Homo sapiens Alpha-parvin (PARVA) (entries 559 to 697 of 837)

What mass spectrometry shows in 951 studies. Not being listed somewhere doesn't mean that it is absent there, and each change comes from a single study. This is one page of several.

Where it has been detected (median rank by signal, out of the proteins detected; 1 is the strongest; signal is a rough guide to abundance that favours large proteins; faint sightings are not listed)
LNCaP cells  rank 4000 of 6600 (3 studies, 3800 to 4700)
Mast97 cells  rank 4600 of 8700 (1 study)
NCI-H660 cells  rank 4800 of 9500 (1 study)
LGG275 astrocytoma cells  rank 3600 of 5300 (1 study)
293T cells  rank 4400 of 7600 (1 study)
Flp-In 293 cells  rank 4400 of 7700 (1 study)
293T cells (Homo sapiens with Severe acute respiratory syndrome coronavirus 2)  rank 4400 of 7600 (1 study)
organotypic epidermis  rank 4300 of 6700 (1 study)
MD55A3 cells  rank 4600 of 7700 (1 study)
HEK293 Flp-In cells  rank 5000 of 8400 (1 study)
prostate cancer organoids  rank 4600 of 7100 (1 study)
MFM223 and MDA-MB-231 cells  rank 4600 of 6900 (1 study)
iPSC-derived macrophages  rank 5400 of 9100 (1 study)
Huh7 cells (Homo sapiens with Severe acute respiratory syndrome coronavirus 2)  rank 5000 of 7600 (1 study)
microglia  rank 4900 of 7200 (1 study)
prostate cancer cells  rank 5700 of 9600 (1 study)
MAST109 cells  rank 5800 of 8700 (1 study)

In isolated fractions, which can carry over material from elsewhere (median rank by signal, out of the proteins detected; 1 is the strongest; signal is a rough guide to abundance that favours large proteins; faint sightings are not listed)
aorta, whole extract  rank 150 of 1200 (1 study)
aorta, heparin cation exchange peak  rank 190 of 1900 (1 study)
aorta, anion exchange early peak  rank 160 of 1200 (1 study)
aorta, anion exchange late peak  rank 180 of 1200 (1 study)
BEAS-2B cells, nucleus  rank 330 of 3600 (1 study)
hippocampus, lysis buffer extract  rank 360 of 4300 (1 study)
placental mesenchymal stromal cells, extracellular vesicles  rank 180 of 880 (1 study)
lung, soluble fraction  rank 310 of 2300 (1 study)
MRC-5 cells, extracellular vesicles  rank 200 of 830 (1 study)
appendix, lysosome-enriched fraction  rank 340 of 2100 (1 study)
cerebral cortex, microvessels  rank 580 of 6100 (1 study)
iPSC-derived astrocytes, extracellular vesicles  rank 540 of 3600 (1 study)
HUVEC, culture medium  rank 500 of 3100 (1 study)
ARPE-19 cells, early endosomes  rank 490 of 2600 (1 study)
iPSC-derived astrocytes, extracellular vesicles (Homo sapiens with JC polyomavirus)  rank 620 of 3600 (1 study)
MIA PaCa-2 cells, culture medium  rank 570 of 2600 (1 study)
foreskin fibroblasts, cytoplasm  rank 870 of 5900 (1 study)
fibroblasts, organelles (Homo sapiens with Murine respirovirus)  rank 940 of 6700 (1 study)
HUVEC, extracellular matrix deposit  rank 480 of 1700 (1 study)
MDA-MB-231 cells, nucleus  rank 810 of 4600 (1 study)
IMR-90 cells, soluble fraction  rank 1000 of 7100 (1 study)
fibroblasts, organelles  rank 970 of 6700 (1 study)
myotubes, culture medium  rank 670 of 2500 (1 study)
hippocampus, RIPA buffer extract  rank 870 of 4200 (1 study)
trophectoderm stem cells, extracellular vesicles  rank 650 of 2300 (1 study)
iPSC-derived cardiac fibroblast matrix, decellularized extracellular matrix  rank 1100 of 5700 (1 study)
neuroblastoma xenograft, plasma membrane  rank 930 of 4400 (1 study)
engineered vascular tissue, ECM-enriched extract (guanidine)  rank 1300 of 7800 (1 study)
engineered vascular tissue, soluble extract  rank 1300 of 8100 (1 study)
myoblasts, membranes  rank 860 of 3000 (1 study)
fibroblasts, nucleus (Homo sapiens with Murine respirovirus)  rank 1300 of 6600 (1 study)
liver, low-speed pellet  rank 980 of 3600 (1 study)
glioblastoma cells, mitochondria-associated membranes  rank 1400 of 7500 (1 study)
IMR-90 cells, insoluble fraction  rank 1400 of 7300 (1 study)
fibroblasts, nucleus  rank 1400 of 6600 (1 study)
MDA-MB-231 cells, cytosol  rank 1100 of 4200 (1 study)
spinal cord, synaptoneurosomes  rank 1300 of 5500 (1 study)
LAPC-4 cells, extracellular vesicles  rank 1400 of 5600 (1 study)
A549 cells, early endosomes (Homo sapiens with Influenza A virus)  rank 2100 of 7400 (1 study)

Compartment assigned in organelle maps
cytoplasm  MRC-5 cells, fibroblasts
cytosol  NCI-H1975 cells, NCI-H727 cells, HFFF2 cells, SGBS adipocytes, SGBS preadipocytes
plasma membrane  MRC-5 cells, HEK293 cells, iNeurons

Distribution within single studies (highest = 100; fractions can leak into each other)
thyroid cancer cells 100, pleura cancer cell lines 54, kidney cancer cell lines 53, central nervous system cancer cell lines 47, down to autonomic ganglia cancer cell lines 5
HCC1143 cells 100, MDA-MB-157 cells 100, BT-20 cells 95, CAL-51 cells 91, down to MCF7 cells 46
MDA-MB-231 cells 100, SUM185PE cells 70, MDA-MB-468 cells 65, HCC1937 cells 58, down to MDA-MB-453 cells 43
hepatic stellate cells 100, liver sinusoidal endothelial cells 52, hepatocytes 14, Kupffer cells 4
foreskin fibroblasts 100, embryoid bodies 25, induced pluripotent stem cells 14
RKO cells 100, HT-29 cells 83, induced pluripotent stem cells 50
foreskin fibroblasts 100, embryoid bodies 43, embryonic stem cells 28
foreskin fibroblasts 100, embryoid bodies 52, embryonic stem cells 30
Caki-1 cells 100, ACHN cells 94, ECRF24 cells 91, Caki-2 cells 83, down to A-498 cells 26
RPMI-7951 cells 100, SK-MEL-1 cells 66, SK-MEL-3 cells 41, G-361 cells 27, down to SH-4 cells 19
SU.86.86 cells 100, KYSE-270 cells 64, TT cells 53, COR-L24 cells 2
foreskin fibroblasts 100, 2102Ep cells 29, embryonic stem cells 14
iPSC-derived endothelial cells 100, HUVEC 66, induced pluripotent stem cells 4
white adipose tissue 100, adipocytes 94, stromal vascular fraction 35
RPE1 cells 100, U2OS cells 63, HCT116 cells 30, HEK293T cells 18
SNU-387 cells 100, PH5CH hepatocytes 44, SNU-182 cells 40, HLF cells 36, down to PLC/PRF/5 cells 12
LPS141 cells 100, BLM cells 93, SK-MEL-147 cells 81, NCI-H1975 cells 73, down to MCF7 cells 32
SW1990 cells 100, AsPC-1 cells 74, PANC-1 cells 64, Panc 10.05 cells 55, down to MIA PaCa-2 cells 19
GAMG cells 100, HepG2 cells 69, A549 cells 58, RKO cells 39, down to K562 cells 2
SNU-387 cells 100, PH5CM-LTb1 cells 62, PH5CH-LTm cells 56, PH5CH cells 44, down to PLC/PRF/5 cells 12
GIN28 cells 100, GIN31 cells 43, GIN8 cells 42, astrocytes 34
SK-OV-3 cells 100, KURAMOCHI cells 46, OVSAHO cells 45, CaOV3 cells 45, down to JHOC-5 cells 9
gastric tumor stroma 100, gastric tumor tissue immune cells 15, gastric tumor tissue 11
MDA-MB-231 cells 100, MCF10A cells 50, BT-549 cells 19
fractions of aorta: anion exchange early peak 100, whole extract 83, anion exchange late peak 45

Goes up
human A673 Ewing sarcoma cells with doxycycline-inducible EWSR1-FLI1 shRNA; doxycycline-induced EWSR1-FLI1 knockdown vs untreated: 1.7× (n=3)
human ASC/TERT1 adipose-derived mesenchymal stem cells carrying an empty vector; osteogenic induction for 14 days vs growth medium (day 0), mock control cells: 1.5× (n=3)
human bone marrow mesenchymal stem cells (hBMSCs) cultured on porous Ti-6Al-4V scaffolds for 24 h; TNT10 nanotube surface vs untreated titanium scaffold: 3.7× (n=3)
human Calu-3 cells; SARS-CoV-2 infection (24 h) vs mock: 1.4× (n=3)
human cerebral organoids derived from stem cells; day 70 vs day 0 of differentiation: 1.4× (n=4)
human CHLA-10 Ewing sarcoma cells with doxycycline-inducible EWSR1-FLI1 shRNA; doxycycline-induced EWSR1-FLI1 knockdown vs untreated: 1.5× (n=3)
mitochondria isolated from cultured human cells; STOML2 knockout vs wild type: 2.5× (n=3)
embryoid bodies differentiated from human hi12 iPSCs vs human hi12 induced pluripotent stem cells; embryoid bodies vs iPSCs: 1.7× (n=3)
embryoid bodies differentiated from human H9 embryonic stem cells vs human H9 embryonic stem cells; embryoid body differentiation vs undifferentiated stem cells: 1.5× (n=3)
embryoid bodies differentiated from human HS980 embryonic stem cells vs human HS980 embryonic stem cells; embryoid body differentiation vs undifferentiated stem cells: 1.7× (n=3)
esophageal biopsies from humans; Barrett's esophagus vs normal esophagus: 3.6× (n=5)
human EW-3 Ewing sarcoma cells with doxycycline-inducible EWSR1-ERG shRNA; doxycycline-induced EWSR1-ERG knockdown vs untreated: 1.6× (n=3)
human HCCLM3 hepatocellular carcinoma cells; TGFB1 (10 ng/mL, 48 h) vs untreated: 2× (n=3)
human HCT116 colorectal cancer cells; miR-195-5p mimic vs negative control mimic: 1.6× (n=3)
human HCT116 colorectal cancer cells; miR-497-5p mimic vs negative control mimic: 1.8× (n=3)
human Flp-In T-REx HEK293 cells inducibly expressing V5-FLAG-tagged GCase or empty vector; E326K GCase overexpression vs empty vector: 1.6× (n=2)
human HEK293T cells; chronic heat stress 39 °C for 4 days vs 37 °C, Hsp90α knockout: 2.2× (n=3)
human HEK293T cells; chronic heat stress 39 °C for 4 days vs 37 °C, Hsp90β knockout: 1.7× (n=3)
human Huh7.5 hepatoma cells transduced with lentivirus; dengue virus 2 infection vs mock, in empty-vector control cells: 1.9× (n=5)
induced hepatocytes differentiated from human iPSCs in culture vs human induced pluripotent stem cells; induced hepatocytes vs iPSCs, both control: 2.7× (n=5)
H9 human embryonic stem cells differentiating into induced neurons by NGN2 induction; day 2 vs day 0 of neuronal differentiation: 1.5× (n=2)
H9 human embryonic stem cells differentiating into induced neurons by NGN2 induction; day 4 vs day 0 of neuronal differentiation: 1.8× (n=2)
H9 human embryonic stem cells differentiating into induced neurons by NGN2 induction; day 6 vs day 0 of neuronal differentiation: 1.7× (n=2)
H9 human embryonic stem cells differentiating into induced neurons by NGN2 induction; day 8 vs day 0 of neuronal differentiation: 1.8× (n=2); this study has 2 more such comparisons
human iPSC-derived cardiomyocytes; day 60 vs day 5 of maturation, cTnC D65A mutant: 7.2× (n=3)
human iPSC-derived endothelial cells vs human induced pluripotent stem cells; iPSC-derived endothelial cells (day 21) vs undifferentiated iPSCs: 19× (n=3)
human induced pluripotent stem cells differentiated into keratinocytes in culture; day 17 of differentiation vs day 0: 2.8× (n=5)
human KOLF2.1J iPSCs differentiated into neurons in culture; day 3 of neuronal differentiation vs undifferentiated iPSCs: 1.5× (n=5)
human Ff-I01 iPSCs differentiated into hepatocyte-like cells in 2D culture; day 13 of differentiation vs day 0 iPSCs: 1.4× (n=3)
human Ff-I01 iPSCs differentiated into hepatocyte-like cells in 2D culture; day 21 of differentiation vs day 0 iPSCs: 1.6× (n=3)
human JMSU1 bladder cancer cells; erdafitinib-resistant vs parental: 1.6× (n=3)
RIPA-soluble protein fraction of human liver tissue; severe alcohol-related hepatitis vs healthy liver: 1.5× (n=11)
human LNCaP cells grown in charcoal-stripped serum medium; 10 nM R1881 vs ethanol vehicle: 1.7× (n=3)
human MCF10A cells; TGF-β1 (10 days) vs untreated: 2.2× (n=2)
human MCF7 breast cancer cells; long-term estrogen-deprived (LTED) vs parental, both serum-starved and unstimulated: 1.9× (n=3)
human MCF7 breast cancer cells; long-term estrogen-deprived (LTED) cells in their own estrogen-free medium vs parental cells in normal medium: 1.7× (n=3)
human MCF7 breast cancer cells; long-term estrogen deprivation vs parental regular medium: 1.9× (n=3)
human MDA-MB-231 breast cancer cells vs human MCF-10A breast epithelial cells; MDA-MB-231 triple-negative breast cancer cells vs non-tumorigenic MCF-10A cells: 2× (n=9)
neural progenitor cells differentiated from human induced pluripotent stem cells vs human induced pluripotent stem cells; neural progenitor cells vs pluripotent stem cells: 2.4× (n=6)
formalin-fixed paraffin-embedded pancreas tissue from people; pancreatic ductal adenocarcinoma vs normal: 2.2× (n=9)
neurons differentiated from human pluripotent stem cells; fragile X syndrome vs control: 1.5× (n=4)
human ReNcell neural stem cells differentiated into neurons; day 8 vs day 0 of neuronal induction, 2D culture: 1.4× (n=2)
human ReNcell neural stem cells differentiated into neurons; day 18 vs day 0 of neuronal induction, 2D culture: 1.4× (n=2)
human induced pluripotent stem cell-derived retinal pigment epithelium monolayers; 48 h after enzymatic dissociation vs undissociated monolayer: 1.4× (n=3)
human RPE1 cells arrested in G1 with palbociclib; palbociclib 6 days vs 2 days: 1.3× (n=3)
formalin-fixed paraffin-embedded soft tissue sarcoma tumours from patients; leiomyosarcoma vs undifferentiated pleomorphic sarcoma: 2.1× (n=10)
human pluripotent stem cells differentiating into cerebral organoids; 4 days vs 0 min of differentiation: 1.6× (n=4)
human pluripotent stem cells differentiating into cerebral organoids; 8 days vs 0 min of differentiation: 1.7× (n=4)
human SUM159 breast cancer cells; MZ1-resistant vs parental: 1.9× (n=4)
human TC-32 Ewing sarcoma cells with doxycycline-inducible EWSR1-FLI1 shRNA; doxycycline-induced EWSR1-FLI1 knockdown vs untreated: 1.6× (n=3)
laser-microdissected grey matter of temporal cortex from human post-mortem brain; semantic dementia vs non-demented controls: 2.4× (n=22)
human naive pluripotent stem cells differentiated in 2D culture toward trophectoderm; 2% DMSO vs N2B27 medium without DMSO: 1.9×
human WERI-RB1 retinoblastoma cells; etoposide-resistant WERI-ETOR vs parental WERI-RB1: 1.7× (n=5)

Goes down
human 22Rv1 prostate cancer cells vs human RWPE-1 benign prostate epithelial cells; 22Rv1 prostate cancer cells vs benign RWPE-1 cells, both in MEM: 3.7× (n=3)
adrenal gland tissue from children; adrenocortical tumour vs normal adrenal tissue: 3.2× (n=32)